# Francisella tularensis atpH (ATP synthase subunit delta) [A0Q8E2]

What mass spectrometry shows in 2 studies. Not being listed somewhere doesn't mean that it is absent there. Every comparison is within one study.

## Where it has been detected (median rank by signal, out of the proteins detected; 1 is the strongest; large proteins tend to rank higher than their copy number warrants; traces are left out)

- cultured cells	no. 160 of 1300 (1 study)

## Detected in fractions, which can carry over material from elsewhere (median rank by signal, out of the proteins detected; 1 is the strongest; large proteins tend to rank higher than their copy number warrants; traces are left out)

- cultured cells, membranes	no. 44 of 1100 (1 study)

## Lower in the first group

- lpxD1 null mutant vs wild type, both at 18 °C [membrane-enriched fraction of Francisella tularensis subsp. novicida U112 cultures]: 2.9x (n=3)
- lpxD1 null mutant vs wild type, both at 21 °C [membrane-enriched fraction of Francisella tularensis subsp. novicida U112 cultures]: 2.1x (n=3)